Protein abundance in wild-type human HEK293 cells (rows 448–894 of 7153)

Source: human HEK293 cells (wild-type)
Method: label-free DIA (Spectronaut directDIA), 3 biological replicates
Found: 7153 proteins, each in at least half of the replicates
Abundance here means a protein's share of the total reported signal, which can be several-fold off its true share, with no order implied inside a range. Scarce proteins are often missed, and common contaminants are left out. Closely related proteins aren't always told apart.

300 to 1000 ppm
Gene name	Description
ALDH18A1	Delta-1-pyrroline-5-carboxylate synthase
ANXA6	Annexin A6
ATIC	Bifunctional purine biosynthesis protein ATIC
BOLA2	BolA-like protein 2
CA2	Carbonic anhydrase 2
CACYBP	Calcyclin-binding protein
CAD	Multifunctional protein CAD
CAND1	Cullin-associated NEDD8-dissociated protein 1
CDK1	Cyclin-dependent kinase 1
CHCHD3	MICOS complex subunit MIC19
CKAP4	Cytoskeleton-associated protein 4
CLIC1	Chloride intracellular channel protein 1
CLTA	Clathrin light chain A
COA6	Cytochrome c oxidase assembly factor 6 homolog
COX6C	Cytochrome c oxidase subunit 6C
CSTB	Cystatin-B
DAD1	Dolichyl-diphosphooligosaccharide--protein glycosyltransferase subunit DAD1
DDT	D-dopachrome decarboxylase
DHX15	ATP-dependent RNA helicase DHX15
DLST	Dihydrolipoyllysine-residue succinyltransferase component of 2-oxoglutarate dehydrogenase complex, mitochondrial
EBNA1BP2	Probable rRNA-processing protein EBP2
EIF3C	Eukaryotic translation initiation factor 3 subunit C
EIF3I	Eukaryotic translation initiation factor 3 subunit I
EIF4G1	Eukaryotic translation initiation factor 4 gamma 1
GSTP1	Glutathione S-transferase P
GTPBP4	GTP-binding protein 4
HARS1	Histidine--tRNA ligase, cytoplasmic
HDGFL2	Hepatoma-derived growth factor-related protein 2
HEXB	Beta-hexosaminidase subunit beta
HMGB2	High mobility group protein B2
HNRNPUL2	Heterogeneous nuclear ribonucleoprotein U-like protein 2
IGF2BP3	Insulin-like growth factor 2 mRNA-binding protein 3
IMMT	MICOS complex subunit MIC60
IRS4	Insulin receptor substrate 4
MARCKSL1	MARCKS-related protein
MCM5	DNA replication licensing factor MCM5
ME2	NAD-dependent malic enzyme, mitochondrial
NPEPPS	Puromycin-sensitive aminopeptidase
NUP93	Nuclear pore complex protein Nup93
PAFAH1B3	Platelet-activating factor acetylhydrolase IB subunit alpha1
PEG10	Retrotransposon-derived protein PEG10
PMPCB	Mitochondrial-processing peptidase subunit beta
PNP	Purine nucleoside phosphorylase
PNPT1	Polyribonucleotide nucleotidyltransferase 1, mitochondrial
PPP2CB/PPP2CA	Serine/threonine-protein phosphatase 2A catalytic subunit beta isoform
PSMC1	26S proteasome regulatory subunit 4
PSME1	Proteasome activator complex subunit 1
RALY	RNA-binding protein Raly
RANGAP1	Ran GTPase-activating protein 1
RPL14	Large ribosomal subunit protein eL14
RPL21	Large ribosomal subunit protein eL21
RPL28	Large ribosomal subunit protein eL28
RPL32	Large ribosomal subunit protein eL32
RPL38	Large ribosomal subunit protein eL38
RPS21	Small ribosomal subunit protein eS21
SERPINH1	Serpin H1
SF3A1	Splicing factor 3A subunit 1
SF3A3	Splicing factor 3A subunit 3
SF3B3	Splicing factor 3B subunit 3
SKP1	S-phase kinase-associated protein 1
SNRNP200	U5 small nuclear ribonucleoprotein 200 kDa helicase
SRP9	Signal recognition particle 9 kDa protein
SRRT	Serrate RNA effector molecule homolog
STX7	Syntaxin-7
SUMO1	Small ubiquitin-related modifier 1
TALDO1	Transaldolase
TCOF1	Treacle protein
TOMM40	Mitochondrial import receptor subunit TOM40 homolog
UBE2I	SUMO-conjugating enzyme UBC9
VAPA	Vesicle-associated membrane protein-associated protein A
VARS1	Valine--tRNA ligase

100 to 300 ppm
Gene name	Description
AARS1	Alanine--tRNA ligase, cytoplasmic
ABCF1	ATP-binding cassette sub-family F member 1
ABRACL	Costars family protein ABRACL
ACAA2	3-ketoacyl-CoA thiolase, mitochondrial
ACADM	Medium-chain specific acyl-CoA dehydrogenase, mitochondrial
ACADSB	Short/branched chain specific acyl-CoA dehydrogenase, mitochondrial
ACIN1	Apoptotic chromatin condensation inducer in the nucleus
ACOT7	Cytosolic acyl coenzyme A thioester hydrolase
ACSL3	Fatty acid CoA ligase Acsl3
ACTL6B	Actin-like protein 6B
ACTR1A	Alpha-centractin
ACTR3	Actin-related protein 3
ADRM1	Proteasomal ubiquitin receptor ADRM1
ADSS2	Adenylosuccinate synthetase isozyme 2
AFG3L2	Mitochondrial inner membrane m-AAA protease component AFG3L2
AGK	Acylglycerol kinase, mitochondrial
AIMP1	Aminoacyl tRNA synthase complex-interacting multifunctional protein 1
ALDH1B1	Aldehyde dehydrogenase X, mitochondrial
ALDH7A1	Alpha-aminoadipic semialdehyde dehydrogenase
ANP32B	Acidic leucine-rich nuclear phosphoprotein 32 family member B
ANXA2	Annexin A2
AP2B1	AP-2 complex subunit beta
APEX1	DNA repair nuclease/redox regulator APEX1
API5	Apoptosis inhibitor 5
APMAP	Adipocyte plasma membrane-associated protein
APOO	MICOS complex subunit MIC26
ASNS	Asparagine synthetase [glutamine-hydrolyzing]
ATP5MG	ATP synthase F(0) complex subunit g, mitochondrial
ATP5MK	ATP synthase F(0) complex subunit k, mitochondrial
ATP5PF	ATP synthase peripheral stalk subunit F6, mitochondrial
BAG2	BAG family molecular chaperone regulator 2
BAG6	Large proline-rich protein BAG6
BLMH	Bleomycin hydrolase
BLVRA	Biliverdin reductase A
BOP1	Ribosome biogenesis protein BOP1
BRD1	Bromodomain-containing protein 1
BTF3	Transcription factor BTF3
BTF3L4	Transcription factor BTF3 homolog 4
BUB1B	Mitotic checkpoint serine/threonine-protein kinase BUB1 beta
BUB3	Mitotic checkpoint protein BUB3
CAP1	Adenylyl cyclase-associated protein 1
CAPZB	F-actin-capping protein subunit beta
CBX1	Chromobox protein homolog 1
CCAR2	Cell cycle and apoptosis regulator protein 2
CDC27	Cell division cycle protein 27 homolog
CDC37	Hsp90 co-chaperone Cdc37
CDC5L	Cell division cycle 5-like protein
CHD4	Chromodomain-helicase-DNA-binding protein 4
CIRBP	Cold-inducible RNA-binding protein
CLIC4	Chloride intracellular channel protein 4
CLNS1A	Methylosome subunit pICln
CNDP2	Cytosolic non-specific dipeptidase
CNP	2',3'-cyclic-nucleotide 3'-phosphodiesterase
COPA	Coatomer subunit alpha
COQ3	Ubiquinone biosynthesis O-methyltransferase, mitochondrial
CORO1C	Coronin-1C
COX5A	Cytochrome c oxidase subunit 5A, mitochondrial
CPNE1	Copine-1
CPNE8	Copine-8
CPOX	Oxygen-dependent coproporphyrinogen-III oxidase, mitochondrial
CPVL	Probable serine carboxypeptidase CPVL
CSNK2A1	Casein kinase II subunit alpha
CTNNA1	Catenin alpha-1
CTTN	Src substrate cortactin
CUTA	Protein CutA
CYC1	Cytochrome c1, heme protein, mitochondrial
DARS1	Aspartate--tRNA ligase, cytoplasmic
DARS2	Aspartate--tRNA ligase, mitochondrial
DAZAP1	DAZ-associated protein 1
DCTN2	Dynactin subunit 2
DCTPP1	dCTP pyrophosphatase 1
DDB1	DNA damage-binding protein 1
DDX1	ATP-dependent RNA helicase DDX1
DDX18	ATP-dependent RNA helicase DDX18
DDX23	Probable ATP-dependent RNA helicase DDX23
DDX27	Probable ATP-dependent RNA helicase DDX27
DDX42	ATP-dependent RNA helicase DDX42
DDX47	Probable ATP-dependent RNA helicase DDX47
DDX6	Probable ATP-dependent RNA helicase DDX6
DIABLO	Diablo IAP-binding mitochondrial protein
DLAT	Dihydrolipoyllysine-residue acetyltransferase component of pyruvate dehydrogenase complex, mitochondrial
DNAJC7	DnaJ homolog subfamily C member 7
DNM2	Dynamin-2
DPY30	Protein dpy-30 homolog
DSTN	Destrin
DTYMK	Thymidylate kinase
DYNC1H1	Cytoplasmic dynein 1 heavy chain 1
EBP	3-beta-hydroxysteroid-Delta(8),Delta(7)-isomerase
ECHS1	Enoyl-CoA hydratase, mitochondrial
EEF1E1	Eukaryotic translation elongation factor 1 epsilon-1
EIF1AY/EIF1AX	Eukaryotic translation initiation factor 1A, Y-chromosomal
EIF2S1	Eukaryotic translation initiation factor 2 subunit 1
EIF3A	Eukaryotic translation initiation factor 3 subunit A
EIF3E	Eukaryotic translation initiation factor 3 subunit E
EIF3F	Eukaryotic translation initiation factor 3 subunit F
EIF3J	Eukaryotic translation initiation factor 3 subunit J
EIF3L	Eukaryotic translation initiation factor 3 subunit L
EIF4B	Eukaryotic translation initiation factor 4B
EIF5B	Eukaryotic translation initiation factor 5B
ELOB	Elongin-B
EMC1	ER membrane protein complex subunit 1
EMG1	Ribosomal RNA small subunit methyltransferase NEP1
EPB41L3	Band 4.1-like protein 3
EPRS1	Bifunctional glutamate/proline--tRNA ligase
ERO1A	ERO1-like protein alpha
ESD	S-formylglutathione hydrolase
ESYT1	Extended synaptotagmin-1
ETF1	Eukaryotic peptide chain release factor subunit 1
EXOSC4	Exosome complex component RRP41
FABP5	Fatty acid-binding protein 5
FAF1	FAS-associated factor 1
FARSA	Phenylalanine--tRNA ligase alpha subunit
FEN1	Flap endonuclease 1
FHL1	Four and a half LIM domains protein 1
FKBP10	Peptidyl-prolyl cis-trans isomerase FKBP10
FKBP3	Peptidyl-prolyl cis-trans isomerase FKBP3
FTSJ3	pre-rRNA 2'-O-ribose RNA methyltransferase FTSJ3
FUBP3	Far upstream element-binding protein 3
FXR2	RNA-binding protein FXR2
GAR1	H/ACA ribonucleoprotein complex subunit 1
GARS1	Glycine--tRNA ligase
GART	Trifunctional purine biosynthetic protein adenosine-3
GATD3	Glutamine amidotransferase-like class 1 domain-containing protein 3, mitochondrial
GCN1	Stalled ribosome sensor GCN1
GET3	ATPase GET3
GLA	Alpha-galactosidase A
GLOD4	Glyoxalase domain-containing protein 4
GMPS	GMP synthase [glutamine-hydrolyzing]
GNG12	Guanine nucleotide-binding protein G(I)/G(S)/G(O) subunit gamma-12
GNL3	Guanine nucleotide-binding protein-like 3
GOT1	Aspartate aminotransferase, cytoplasmic
GRB2	Growth factor receptor-bound protein 2
GRPEL1	GrpE protein homolog 1, mitochondrial
GRSF1	G-rich sequence factor 1
GRWD1	Glutamate-rich WD repeat-containing protein 1
H1-10	Histone H1.10
HADH	Hydroxyacyl-coenzyme A dehydrogenase, mitochondrial
HADHA	Trifunctional enzyme subunit alpha, mitochondrial
HDAC1	Histone deacetylase 1
HDGF	Hepatoma-derived growth factor
HDLBP	Vigilin
HEATR1	HEAT repeat-containing protein 1
HIBADH	3-hydroxyisobutyrate dehydrogenase, mitochondrial
HK1	Hexokinase-1
HLA-A	HLA class I histocompatibility antigen, A alpha chain
HLA-B	HLA class I histocompatibility antigen, B alpha chain
HMGCS1	Hydroxymethylglutaryl-CoA synthase, cytoplasmic
HP1BP3	Heterochromatin protein 1-binding protein 3
HSD17B4	Peroxisomal multifunctional enzyme type 2
HSPH1	Heat shock protein 105 kDa
HYOU1	Hypoxia up-regulated protein 1
IARS2	Isoleucine--tRNA ligase, mitochondrial
IDH1	Isocitrate dehydrogenase [NADP] cytoplasmic
IDH2	Isocitrate dehydrogenase [NADP], mitochondrial
IK	Protein Red
IPO5	Importin-5
IQGAP1	Ras GTPase-activating-like protein IQGAP1
ISYNA1	Inositol-3-phosphate synthase 1
JPT2	Jupiter microtubule associated homolog 2
KIF5B	Kinesin-1 heavy chain
KTN1	Kinectin
LAMP1	Lysosome-associated membrane glycoprotein 1
LARP1	La-related protein 1
LARS1	Leucine--tRNA ligase, cytoplasmic
LASP1	LIM and SH3 domain protein 1
LCP1	Plastin-2
LGALS3BP	Galectin-3-binding protein
LIMA1	LIM domain and actin-binding protein 1
LMAN1	Protein ERGIC-53
LONP1	Lon protease homolog, mitochondrial
LRRC47	Leucine-rich repeat-containing protein 47
LSM1	U6 snRNA-associated Sm-like protein LSm1
LSM8	U6 snRNA-associated Sm-like protein LSm8
LTA4H	Leukotriene A-4 hydrolase
MAGOHB	Protein mago nashi homolog 2
MAP4	Microtubule-associated protein 4
MAPK1	Mitogen-activated protein kinase 1
MAT2A	S-adenosylmethionine synthase isoform type-2
MCM4	DNA replication licensing factor MCM4
MCM6	DNA replication licensing factor MCM6
MCM7	DNA replication licensing factor MCM7
MLEC	Malectin
MOGS	Mannosyl-oligosaccharide glucosidase
MRE11	Double-strand break repair protein MRE11
MRPS23	Small ribosomal subunit protein mS23
MRPS27	Small ribosomal subunit protein mS27
MRPS28	Small ribosomal subunit protein bS1m
MRPS34	Small ribosomal subunit protein mS34
MRTO4	mRNA turnover protein 4 homolog
MSH2	DNA mismatch repair protein Msh2
MSN	Moesin
MTHFD1L	Monofunctional C1-tetrahydrofolate synthase, mitochondrial
MTREX	Exosome RNA helicase MTR4
MYG1	MYG1 exonuclease
MYH9	Myosin-9
NAMPT	Nicotinamide phosphoribosyltransferase
NARS1	Asparagine--tRNA ligase, cytoplasmic
NASP	Nuclear autoantigenic sperm protein
NAXE	NAD(P)H-hydrate epimerase
NCSTN	Nicastrin
NDUFA4	Cytochrome c oxidase subunit NDUFA4
NDUFA5	NADH dehydrogenase [ubiquinone] 1 alpha subcomplex subunit 5
NDUFAF1	Complex I intermediate-associated protein 30, mitochondrial
NDUFAF2	NADH dehydrogenase [ubiquinone] 1 alpha subcomplex assembly factor 2
NDUFB10	NADH dehydrogenase [ubiquinone] 1 beta subcomplex subunit 10
NDUFB11	NADH dehydrogenase [ubiquinone] 1 beta subcomplex subunit 11, mitochondrial
NDUFS2	NADH dehydrogenase [ubiquinone] iron-sulfur protein 2, mitochondrial
NDUFS3	NADH dehydrogenase [ubiquinone] iron-sulfur protein 3, mitochondrial
NDUFV1	NADH dehydrogenase [ubiquinone] flavoprotein 1, mitochondrial
NENF	Neudesin
NIPSNAP2	Protein NipSnap homolog 2
NOC3L	Nucleolar complex protein 3 homolog
NSDHL	Sterol-4-alpha-carboxylate 3-dehydrogenase, decarboxylating
NSF	Vesicle-fusing ATPase
NSFL1C	NSFL1 cofactor p47
NSUN2	RNA cytosine C(5)-methyltransferase NSUN2
NUDT5	ADP-sugar pyrophosphatase
NUTF2	Nuclear transport factor 2
OLA1	Obg-like ATPase 1
PABPC4	Polyadenylate-binding protein 4
PCBD1	Pterin-4-alpha-carbinolamine dehydratase
PDAP1	28 kDa heat- and acid-stable phosphoprotein
PDCD11	Protein RRP5 homolog
PDCD4	Programmed cell death protein 4
PDCD6	Programmed cell death protein 6
PDCD6IP	Programmed cell death 6-interacting protein
PDLIM1	PDZ and LIM domain protein 1
PELP1	Proline-, glutamic acid- and leucine-rich protein 1
PEPD	Xaa-Pro dipeptidase
PES1	Pescadillo homolog
PFAS	Phosphoribosylformylglycinamidine synthase
PFDN2	Prefoldin subunit 2
PFKP	ATP-dependent 6-phosphofructokinase, platelet type
PGAM5	Serine/threonine-protein phosphatase PGAM5, mitochondrial
PIN1	Peptidyl-prolyl cis-trans isomerase NIMA-interacting 1
PIN4	Peptidyl-prolyl cis-trans isomerase NIMA-interacting 4
PITRM1	Presequence protease, mitochondrial
PLEC	Plectin
PNN	Pinin
POLDIP2	Polymerase delta-interacting protein 2
PPIF	Peptidyl-prolyl cis-trans isomerase F, mitochondrial
PQBP1	Polyglutamine-binding protein 1
PRDX5	Peroxiredoxin-5, mitochondrial
PRMT1	Protein arginine N-methyltransferase 1
PRMT5	Protein arginine N-methyltransferase 5
PRPF19	Pre-mRNA-processing factor 19
PRPF6	Pre-mRNA-processing factor 6
PRPF8	Pre-mRNA-processing-splicing factor 8
PSAT1	Phosphoserine aminotransferase
PSIP1	PC4 and SFRS1-interacting protein
PSMA2	Proteasome subunit alpha type-2
PSMA3	Proteasome subunit alpha type-3
PSMA4	Proteasome subunit alpha type-4
PSMB2	Proteasome subunit beta type-2
PSMB6	Proteasome subunit beta type-6
PSMB7	Proteasome subunit beta type-7
PSMC2	26S proteasome regulatory subunit 7
PSMC3	26S proteasome regulatory subunit 6A
PSMC4	26S proteasome regulatory subunit 6B
PSMC5	26S proteasome regulatory subunit 8
PSMD1	26S proteasome non-ATPase regulatory subunit 1
PSMD11	26S proteasome non-ATPase regulatory subunit 11
PSMD4	26S proteasome non-ATPase regulatory subunit 4
PSME3	Proteasome activator complex subunit 3
PTRHD1	Putative peptidyl-tRNA hydrolase PTRHD1
PUF60	Poly(U)-binding-splicing factor PUF60
QARS1	Glutamine--tRNA ligase
RAB5A	Ras-related protein Rab-5A
RAD23B	UV excision repair protein RAD23 homolog B
RARS1	Arginine--tRNA ligase, cytoplasmic
RBM3	RNA-binding protein 3
RBM4B	RNA-binding protein 4B
RCN1	Reticulocalbin-1
RDX	Radixin
REEP5	Receptor expression-enhancing protein 5
RHOC	Rho-related GTP-binding protein RhoC
RNH1	Ribonuclease inhibitor
RPAP3	RNA polymerase II-associated protein 3
RPL10	Large ribosomal subunit protein uL16
RPL18A	Large ribosomal subunit protein eL20
RPL35A	Large ribosomal subunit protein eL33
RPN2	Dolichyl-diphosphooligosaccharide--protein glycosyltransferase subunit 2
RPS15	Small ribosomal subunit protein uS19
RPS17	Small ribosomal subunit protein eS17
RPS23	Small ribosomal subunit protein uS12
RPS26	Small ribosomal subunit protein eS26
RPS27L	Ribosomal protein eS27-like
RRM2	Ribonucleoside-diphosphate reductase subunit M2
RRP1	Ribosomal RNA processing protein 1 homolog A
RRP12	RRP12-like protein
RRP1B	Ribosomal RNA processing protein 1 homolog B
RRS1	Ribosome biogenesis regulatory protein homolog
RTCB	RNA-splicing ligase RtcB homolog
SAE1	SUMO-activating enzyme subunit 1
SCO1	Protein SCO1 homolog, mitochondrial
SCP2	Sterol carrier protein 2
SDHA	Succinate dehydrogenase [ubiquinone] flavoprotein subunit, mitochondrial
SEC11A	Signal peptidase complex catalytic subunit SEC11A
SEC22B	Vesicle-trafficking protein SEC22b
SEC61B	Protein transport protein Sec61 subunit beta
SLC25A1	Tricarboxylate transport protein, mitochondrial
SLC25A13	Electrogenic aspartate/glutamate antiporter SLC25A13, mitochondrial
SLC25A3	Solute carrier family 25 member 3
SLC25A4	ADP/ATP translocase 1
SLC25A6	ADP/ATP translocase 3
SMARCA5	SWI/SNF-related matrix-associated actin-dependent regulator of chromatin subfamily A member 5
SMARCC1	SWI/SNF complex subunit SMARCC1
SMC1A	Structural maintenance of chromosomes protein 1A
SMU1	WD40 repeat-containing protein SMU1
SND1	Staphylococcal nuclease domain-containing protein 1
SNRNP40	U5 small nuclear ribonucleoprotein 40 kDa protein
SNRPC	U1 small nuclear ribonucleoprotein C
SNRPGP15/SNRPG	Putative small nuclear ribonucleoprotein G-like protein 15
SON	Protein SON
SPTBN1	Spectrin beta chain, non-erythrocytic 1
SRI	Sorcin
SRP14	Signal recognition particle 14 kDa protein
SRPRB	Signal recognition particle receptor subunit beta
SRSF10	Serine/arginine-rich splicing factor 10
STOML2	Stomatin-like protein 2, mitochondrial
STRAP	Serine-threonine kinase receptor-associated protein
STT3A	Dolichyl-diphosphooligosaccharide--protein glycosyltransferase subunit STT3A
STUB1	E3 ubiquitin-protein ligase CHIP
SUGT1	Protein SGT1 homolog
SUPT4H1	Transcription elongation factor SPT4
TARDBP	TAR DNA-binding protein 43
TARS1	Threonine--tRNA ligase 1, cytoplasmic
TCERG1	Transcription elongation regulator 1
TFRC	Transferrin receptor protein 1
THOC2	THO complex subunit 2
TIA1	Cytotoxic granule associated RNA binding protein TIA1
TIMM44	Mitochondrial import inner membrane translocase subunit TIM44
TIMM8B	Mitochondrial import inner membrane translocase subunit Tim8 B
TMED9	Transmembrane emp24 domain-containing protein 9
TMEM109	Voltage-gated monoatomic cation channel TMEM109
TMEM33	Transmembrane protein 33
TMEM43	Transmembrane protein 43
TMEM97	Sigma intracellular receptor 2
TOMM22	Mitochondrial import receptor subunit TOM22 homolog
TOMM5	Mitochondrial import receptor subunit TOM5 homolog
TOMM6	Mitochondrial import receptor subunit TOM6 homolog
TOMM70	Mitochondrial import receptor subunit TOM70
TOP2B	DNA topoisomerase 2-beta
TPR	Nucleoprotein TPR
TRA2A	Transformer-2 protein homolog alpha
TRIP4	Activating signal cointegrator 1
TXNDC12	Thioredoxin domain-containing protein 12
TYMS	Thymidylate synthase
U2SURP	U2 snRNP-associated SURP motif-containing protein
UBA2	SUMO-activating enzyme subunit 2
UBE2K	Ubiquitin-conjugating enzyme E2 K
UBE2L3	Ubiquitin-conjugating enzyme E2 L3
UBE2M	NEDD8-conjugating enzyme Ubc12
UBE2V1	Ubiquitin-conjugating enzyme E2 variant 1
UBTF	Nucleolar transcription factor 1
UQCRB	Cytochrome b-c1 complex subunit 7
UQCRC1	Cytochrome b-c1 complex subunit 1, mitochondrial
UQCRC2	Cytochrome b-c1 complex subunit 2, mitochondrial
USP14	Ubiquitin carboxyl-terminal hydrolase 14
USP5	Ubiquitin carboxyl-terminal hydrolase 5
VAT1	Synaptic vesicle membrane protein VAT-1 homolog
VCL	Vinculin
VDAC3	Non-selective voltage-gated ion channel VDAC3
VPS4B	Vacuolar protein sorting-associated protein 4B
VTA1	Vacuolar protein sorting-associated protein VTA1 homolog
WDR1	WD repeat-containing protein 1
WDR18	WD repeat-containing protein 18
WDR43	WD repeat-containing protein 43
WDR77	Methylosome protein WDR77
XRN2	5'-3' exoribonuclease 2
YARS1	Tyrosine--tRNA ligase, cytoplasmic
YBX3	Y-box-binding protein 3
YES1	Tyrosine-protein kinase Yes
YWHAG	14-3-3 protein gamma
ZNF207	BUB3-interacting and GLEBS motif-containing protein ZNF207
ZNF326	DBIRD complex subunit ZNF326